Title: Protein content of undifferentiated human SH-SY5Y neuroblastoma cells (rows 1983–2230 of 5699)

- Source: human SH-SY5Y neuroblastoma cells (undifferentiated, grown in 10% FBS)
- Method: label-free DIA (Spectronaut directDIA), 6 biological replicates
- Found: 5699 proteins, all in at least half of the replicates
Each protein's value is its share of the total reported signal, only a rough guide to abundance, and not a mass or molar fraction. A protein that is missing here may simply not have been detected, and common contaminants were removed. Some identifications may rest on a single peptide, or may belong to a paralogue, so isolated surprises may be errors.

1983. CEP44, Centrosomal protein of 44 kDa — 68 ppm
1984. SUGP2, SURP and G-patch domain-containing protein 2 — 68 ppm
1985. TRNT1, CCA tRNA nucleotidyltransferase 1, mitochondrial — 68 ppm
1986. FLAD1, FAD synthase — 68 ppm
1987. UBXN7, UBX domain-containing protein 7 — 68 ppm
1988. WDR36, WD repeat-containing protein 36 — 68 ppm
1989. CCDC124, Coiled-coil domain-containing protein 124 — 68 ppm
1990. CANX, Calnexin — 68 ppm
1991. OPA1, Dynamin-like GTPase OPA1, mitochondrial — 68 ppm
1992. RPRD1B, Regulation of nuclear pre-mRNA domain-containing protein 1B — 68 ppm
1993. NMT1, Glycylpeptide N-tetradecanoyltransferase 1 — 68 ppm
1994. SMARCA4, SWI/SNF-related matrix-associated actin-dependent regulator of chromatin subfamily A member 4 — 67 ppm
1995. CRTAP, Cartilage-associated protein — 67 ppm
1996. CENPB, Major centromere autoantigen B — 67 ppm
1997. CHMP5, Charged multivesicular body protein 5 — 67 ppm
1998. UTP23, rRNA-processing protein UTP23 homolog — 67 ppm
1999. URM1, Ubiquitin-related modifier 1 — 67 ppm
2000. SNX27, Sorting nexin-27 — 67 ppm
2001. WDR3, WD repeat-containing protein 3 — 67 ppm
2002. CBFB, Core-binding factor subunit beta — 67 ppm
2003. HSDL2, Hydroxysteroid dehydrogenase-like protein 2 — 67 ppm
2004. BPHL, Serine hydrolase BPHL — 67 ppm
2005. MAP1LC3B2/MAP1LC3B, Microtubule-associated protein 1 light chain 3 beta 2 — 67 ppm
2006. GNL2, Nucleolar GTP-binding protein 2 — 67 ppm
2007. RABIF, Guanine nucleotide exchange factor MSS4 — 67 ppm
2008. CHGB, Secretogranin-1 — 67 ppm
2009. UBA5, Ubiquitin-like modifier-activating enzyme 5 — 67 ppm
2010. SRSF5, Serine/arginine-rich splicing factor 5 — 67 ppm
2011. PES1, Pescadillo homolog — 67 ppm
2012. TXLNA, Alpha-taxilin — 66 ppm
2013. SENP3, Sentrin-specific protease 3 — 66 ppm
2014. SLAIN2, SLAIN motif-containing protein 2 — 66 ppm
2015. WBP2, WW domain-binding protein 2 — 66 ppm
2016. ELP2, Elongator complex protein 2 — 66 ppm
2017. MINPP1, Multiple inositol polyphosphate phosphatase 1 — 66 ppm
2018. TOP2B, DNA topoisomerase 2-beta — 66 ppm
2019. UBE2R2, Ubiquitin-conjugating enzyme E2 R2 — 66 ppm
2020. CHCHD5, Coiled-coil-helix-coiled-coil-helix domain-containing protein 5 — 66 ppm
2021. DPF2, Zinc finger protein ubi-d4 — 66 ppm
2022. TIMM10, Mitochondrial import inner membrane translocase subunit Tim10 — 66 ppm
2023. CSNK2A1, Casein kinase II subunit alpha — 66 ppm
2024. SCPEP1, Retinoid-inducible serine carboxypeptidase — 66 ppm
2025. RAB1A, Ras-related protein Rab-1A — 66 ppm
2026. RAB3GAP1, Rab3 GTPase-activating protein catalytic subunit — 66 ppm
2027. ANTXR1, Anthrax toxin receptor 1 — 66 ppm
2028. HSPA14, Heat shock 70 kDa protein 14 — 66 ppm
2029. P4HA2, Prolyl 4-hydroxylase subunit alpha-2 — 66 ppm
2030. MYL6B, Myosin light chain 6B — 66 ppm
2031. DYNLT1, Dynein light chain Tctex-type 1 — 66 ppm
2032. APBA2, Amyloid-beta A4 precursor protein-binding family A member 2 — 66 ppm
2033. TNPO2, Transportin-2 — 65 ppm
2034. ILKAP, Integrin-linked kinase-associated serine/threonine phosphatase 2C — 65 ppm
2035. INTS14, Integrator complex subunit 14 — 65 ppm
2036. TKFC, Triokinase/FMN cyclase — 65 ppm
2037. NSA2, Ribosome biogenesis protein NSA2 homolog — 65 ppm
2038. PPP4R3A, Serine/threonine-protein phosphatase 4 regulatory subunit 3A — 65 ppm
2039. SUCLG2, Succinate--CoA ligase [GDP-forming] subunit beta, mitochondrial — 65 ppm
2040. NOSIP, Nitric oxide synthase-interacting protein — 65 ppm
2041. PALLD, Palladin — 65 ppm
2042. CDK2AP1, Cyclin-dependent kinase 2-associated protein 1 — 65 ppm
2043. ADK, Adenosine kinase — 65 ppm
2044. ABHD11, sn-1-specific diacylglycerol lipase ABHD11 — 65 ppm
2045. QKI, KH domain-containing RNA-binding protein QKI — 65 ppm
2046. CDC42EP3, Cdc42 effector protein 3 — 65 ppm
2047. NELFCD, Negative elongation factor C/D — 65 ppm
2048. SPTBN2, Spectrin beta chain, non-erythrocytic 2 — 65 ppm
2049. TSFM, Elongation factor Ts, mitochondrial — 65 ppm
2050. RFC3, Replication factor C subunit 3 — 65 ppm
2051. RAB21, Ras-related protein Rab-21 — 65 ppm
2052. CDC123, Translation initiation factor eIF2 assembly protein — 64 ppm
2053. POLR2B, DNA-directed RNA polymerase II subunit RPB2 — 64 ppm
2054. AARS2, Alanine--tRNA ligase, mitochondrial — 64 ppm
2055. EPB41, Protein 4.1 — 64 ppm
2056. OGFOD1, Prolyl 3-hydroxylase OGFOD1 — 64 ppm
2057. BOLA3, BolA-like protein 3 — 64 ppm
2058. SLC25A4, ADP/ATP translocase 1 — 64 ppm
2059. CSRP1, Cysteine and glycine-rich protein 1 — 64 ppm
2060. IMPDH1, Inosine-5'-monophosphate dehydrogenase 1 — 64 ppm
2061. PPP1R14B, Protein phosphatase 1 regulatory subunit 14B — 64 ppm
2062. OXNAD1, Oxidoreductase NAD-binding domain-containing protein 1 — 64 ppm
2063. TXNRD1, Thioredoxin reductase 1, cytoplasmic — 64 ppm
2064. OVCA2, Esterase OVCA2 — 64 ppm
2065. BCL7C, B-cell CLL/lymphoma 7 protein family member C — 63 ppm
2066. FAM50A, Protein FAM50A — 63 ppm
2067. NDUFA11, NADH dehydrogenase [ubiquinone] 1 alpha subcomplex subunit 11 — 63 ppm
2068. SUCLG1, Succinate--CoA ligase [ADP/GDP-forming] subunit alpha, mitochondrial — 63 ppm
2069. SPART, Spartin — 63 ppm
2070. HLA-A, HLA class I histocompatibility antigen, A alpha chain — 63 ppm
2071. MAPK1, Mitogen-activated protein kinase 1 — 63 ppm
2072. IST1, IST1 homolog — 63 ppm
2073. MTX1, Metaxin-1 — 63 ppm
2074. PRAF2, PRA1 family protein 2 — 63 ppm
2075. UNC45A, Protein unc-45 homolog A — 63 ppm
2076. NACAD, NAC-alpha domain-containing protein 1 — 63 ppm
2077. ARFIP1, Arfaptin-1 — 63 ppm
2078. ABCD3, ATP-binding cassette sub-family D member 3 — 63 ppm
2079. PODXL, Podocalyxin — 63 ppm
2080. RBM15, RNA-binding protein 15 — 63 ppm
2081. RBM22, Pre-mRNA-splicing factor RBM22 — 63 ppm
2082. YTHDF3, YTH domain-containing family protein 3 — 63 ppm
2083. WTAP, Pre-mRNA-splicing regulator WTAP — 63 ppm
2084. PDGFRB, Platelet-derived growth factor receptor beta — 63 ppm
2085. PPP2CA, Serine/threonine-protein phosphatase 2A catalytic subunit alpha isoform — 63 ppm
2086. RCN2, Reticulocalbin-2 — 63 ppm
2087. PYCR2, Pyrroline-5-carboxylate reductase 2 — 62 ppm
2088. GATAD2A, Transcriptional repressor p66-alpha — 62 ppm
2089. HIKESHI, Protein Hikeshi — 62 ppm
2090. TAX1BP3, Tax1-binding protein 3 — 62 ppm
2091. S100A11, Protein S100-A11 — 62 ppm
2092. CRNKL1, Crooked neck-like protein 1 — 62 ppm
2093. EHMT1, Histone-lysine N-methyltransferase EHMT1 — 62 ppm
2094. GTF2A2, Transcription initiation factor IIA subunit 2 — 62 ppm
2095. EPN1, Epsin-1 — 62 ppm
2096. NIT1, Deaminated glutathione amidase — 62 ppm
2097. NHP2, H/ACA ribonucleoprotein complex subunit 2 — 62 ppm
2098. ZMYM2, Zinc finger MYM-type protein 2 — 62 ppm
2099. HAGH, Hydroxyacylglutathione hydrolase, mitochondrial — 62 ppm
2100. MIX23, Protein MIX23 — 62 ppm
2101. ARHGAP36, Rho GTPase-activating protein 36 — 62 ppm
2102. DDI2, Protein DDI1 homolog 2 — 61 ppm
2103. GNG8, Guanine nucleotide-binding protein G(I)/G(S)/G(O) subunit gamma-8 — 61 ppm
2104. MEX3A, RNA-binding protein MEX3A — 61 ppm
2105. BCAS2, Pre-mRNA-splicing factor SPF27 — 61 ppm
2106. PUM1, Pumilio homolog 1 — 61 ppm
2107. RBX1, E3 ubiquitin-protein ligase RBX1 — 61 ppm
2108. HAUS7, HAUS augmin-like complex subunit 7 — 61 ppm
2109. SEPTIN5, Septin-5 — 61 ppm
2110. LAMTOR1, Ragulator complex protein LAMTOR1 — 61 ppm
2111. PRRC2C, Protein PRRC2C — 61 ppm
2112. IPO8, Importin-8 — 61 ppm
2113. VAC14, Protein VAC14 homolog — 61 ppm
2114. NUDT3, Diphosphoinositol polyphosphate phosphohydrolase 1 — 61 ppm
2115. FKBP8, Peptidyl-prolyl cis-trans isomerase FKBP8 — 61 ppm
2116. CTPS2, CTP synthase 2 — 61 ppm
2117. ADD2, Beta-adducin — 61 ppm
2118. GMPR2, GMP reductase 2 — 61 ppm
2119. CNPY3, Protein canopy homolog 3 — 61 ppm
2120. PSMD9, 26S proteasome non-ATPase regulatory subunit 9 — 60 ppm
2121. SNAP29, Synaptosomal-associated protein 29 — 60 ppm
2122. ANKFY1, Rabankyrin-5 — 60 ppm
2123. AFG2A, ATPase family gene 2 protein homolog A — 60 ppm
2124. POGLUT3, Protein O-glucosyltransferase 3 — 60 ppm
2125. PHF6, PHD finger protein 6 — 60 ppm
2126. SKIC2, Superkiller complex protein 2 — 60 ppm
2127. DCUN1D1, DCN1-like protein 1 — 60 ppm
2128. CDC73, Parafibromin — 60 ppm
2129. XPNPEP1, Xaa-Pro aminopeptidase 1 — 60 ppm
2130. FNBP1L, Formin-binding protein 1-like — 60 ppm
2131. GNE, Bifunctional UDP-N-acetylglucosamine 2-epimerase/N-acetylmannosamine kinase — 60 ppm
2132. SYP, Synaptophysin — 60 ppm
2133. CTNNBIP1, Beta-catenin-interacting protein 1 — 60 ppm
2134. NRF1, Nuclear respiratory factor 1 — 60 ppm
2135. CFAP74, Cilia- and flagella-associated protein 74 — 60 ppm
2136. PRPSAP2, Phosphoribosyl pyrophosphate synthase-associated protein 2 — 60 ppm
2137. SQSTM1, Sequestosome-1 — 60 ppm
2138. CDC16, Cell division cycle protein 16 homolog — 60 ppm
2139. TBCE, Tubulin-specific chaperone E — 60 ppm
2140. DRG1, Developmentally-regulated GTP-binding protein 1 — 60 ppm
2141. NDUFS7, NADH dehydrogenase [ubiquinone] iron-sulfur protein 7, mitochondrial — 59 ppm
2142. CLASP2, CLIP-associating protein 2 — 59 ppm
2143. POLR1C, DNA-directed RNA polymerases I and III subunit RPAC1 — 59 ppm
2144. NEK9, Serine/threonine-protein kinase Nek9 — 59 ppm
2145. SLC25A10, Mitochondrial dicarboxylate carrier — 59 ppm
2146. NIPSNAP3A, Protein NipSnap homolog 3A — 59 ppm
2147. MRPS10, Small ribosomal subunit protein uS10m — 59 ppm
2148. ABI2, Abl interactor 2 — 59 ppm
2149. ZNF732/ZNF595, Zinc finger protein 732 — 59 ppm
2150. NUDT1, Oxidized purine nucleoside triphosphate hydrolase — 59 ppm
2151. SNX9, Sorting nexin-9 — 59 ppm
2152. SNF8, Vacuolar-sorting protein SNF8 — 59 ppm
2153. TXNDC9, Thioredoxin domain-containing protein 9 — 59 ppm
2154. NUP58, Nucleoporin p58/p45 — 59 ppm
2155. NUP210, Nuclear pore membrane glycoprotein 210 — 59 ppm
2156. SURF6, Surfeit locus protein 6 — 59 ppm
2157. RPN2, Dolichyl-diphosphooligosaccharide--protein glycosyltransferase subunit 2 — 59 ppm
2158. AP3B1, AP-3 complex subunit beta-1 — 59 ppm
2159. SELENOF, Selenoprotein F — 59 ppm
2160. HUWE1, E3 ubiquitin-protein ligase HUWE1 — 59 ppm
2161. TTF1, Transcription termination factor 1 — 58 ppm
2162. CHTOP, Chromatin target of PRMT1 protein — 58 ppm
2163. PLCH1, 1-phosphatidylinositol 4,5-bisphosphate phosphodiesterase eta-1 — 58 ppm
2164. ENY2, Transcription and mRNA export factor ENY2 — 58 ppm
2165. MT-ATP8, ATP synthase F(0) complex subunit 8 — 58 ppm
2166. NDUFB11, NADH dehydrogenase [ubiquinone] 1 beta subcomplex subunit 11, mitochondrial — 58 ppm
2167. ARMC1, Armadillo repeat-containing protein 1 — 58 ppm
2168. CHORDC1, Cysteine and histidine-rich domain-containing protein 1 — 58 ppm
2169. KDM5A, Lysine-specific demethylase 5A — 58 ppm
2170. SNAP25, Synaptosomal-associated protein 25 — 58 ppm
2171. CUEDC2, CUE domain-containing protein 2 — 58 ppm
2172. KIFBP, KIF-binding protein — 58 ppm
2173. UTP15, U3 small nucleolar RNA-associated protein 15 homolog — 58 ppm
2174. FASTKD5, FAST kinase domain-containing protein 5, mitochondrial — 58 ppm
2175. COG3, Conserved oligomeric Golgi complex subunit 3 — 58 ppm
2176. TOMM6, Mitochondrial import receptor subunit TOM6 homolog — 58 ppm
2177. TRIM25, E3 ubiquitin/ISG15 ligase TRIM25 — 58 ppm
2178. SEC61B, Protein transport protein Sec61 subunit beta — 58 ppm
2179. SNX4, Sorting nexin-4 — 58 ppm
2180. FRY, Protein furry homolog — 58 ppm
2181. LGALS3BP, Galectin-3-binding protein — 58 ppm
2182. INTS4, Integrator complex subunit 4 — 58 ppm
2183. NDUFA8, NADH dehydrogenase [ubiquinone] 1 alpha subcomplex subunit 8 — 58 ppm
2184. KIF2A, Kinesin-like protein — 58 ppm
2185. IDI1, Isopentenyl-diphosphate Delta-isomerase 1 — 58 ppm
2186. RBM4B, RNA-binding protein 4B — 58 ppm
2187. SEC16A, Protein transport protein Sec16A — 58 ppm
2188. RRAGC, Ras-related GTP-binding protein C — 58 ppm
2189. TPD52L1, Tumor protein D53 — 58 ppm
2190. AGL, Glycogen debranching enzyme — 58 ppm
2191. PTPN23, Tyrosine-protein phosphatase non-receptor type 23 — 57 ppm
2192. MAB21L1, Putative nucleotidyltransferase MAB21L1 — 57 ppm
2193. PACSIN2, Protein kinase C and casein kinase substrate in neurons protein 2 — 57 ppm
2194. SYAP1, Synapse-associated protein 1 — 57 ppm
2195. GTPBP4, GTP-binding protein 4 — 57 ppm
2196. ZMYND8, MYND-type zinc finger-containing chromatin reader ZMYND8 — 57 ppm
2197. BTF3L4, Transcription factor BTF3 homolog 4 — 57 ppm
2198. EMD, Emerin — 57 ppm
2199. MRPL44, Large ribosomal subunit protein mL44 — 57 ppm
2200. RPRD1A, Regulation of nuclear pre-mRNA domain-containing protein 1A — 57 ppm
2201. TPMT, Thiopurine S-methyltransferase — 57 ppm
2202. AK4, Adenylate kinase 4, mitochondrial — 57 ppm
2203. STK39, STE20/SPS1-related proline-alanine-rich protein kinase — 57 ppm
2204. UQCRH, Cytochrome b-c1 complex subunit 6, mitochondrial — 57 ppm
2205. SPC24, Kinetochore protein Spc24 — 57 ppm
2206. VRK1, Serine/threonine-protein kinase VRK1 — 57 ppm
2207. TUBGCP3, Gamma-tubulin complex component 3 — 57 ppm
2208. MRPL9, Large ribosomal subunit protein bL9m — 57 ppm
2209. TWF2, Twinfilin-2 — 57 ppm
2210. MRPL16, Large ribosomal subunit protein uL16m — 57 ppm
2211. SCFD2, Sec1 family domain-containing protein 2 — 57 ppm
2212. EIF2B3, Translation initiation factor eIF2B subunit gamma — 57 ppm
2213. HTRA2, Serine protease HTRA2, mitochondrial — 57 ppm
2214. RLIG1, RNA ligase 1 — 57 ppm
2215. TOP1, DNA topoisomerase 1 — 57 ppm
2216. NT5C1A, Cytosolic 5'-nucleotidase 1A — 57 ppm
2217. KCTD12, BTB/POZ domain-containing protein KCTD12 — 56 ppm
2218. RSRC2, Arginine/serine-rich coiled-coil protein 2 — 56 ppm
2219. SNX6, Sorting nexin-6 — 56 ppm
2220. MRPL18, Large ribosomal subunit protein uL18m — 56 ppm
2221. LARP1, La-related protein 1 — 56 ppm
2222. SMARCAD1, SWI/SNF-related matrix-associated actin-dependent regulator of chromatin subfamily A containing DEAD/H box 1 — 56 ppm
2223. STRN3, Striatin-3 — 56 ppm
2224. IGFBP2, Insulin-like growth factor-binding protein 2 — 56 ppm
2225. DUSP12, Dual specificity protein phosphatase 12 — 56 ppm
2226. IDH3B, Isocitrate dehydrogenase [NAD] subunit beta, mitochondrial — 56 ppm
2227. ATP6V1G1, V-type proton ATPase subunit G 1 — 56 ppm
2228. GPHN, Gephyrin — 56 ppm
2229. DIP2B, Disco-interacting protein 2 homolog B — 56 ppm
2230. LIG3, DNA ligase 3 — 56 ppm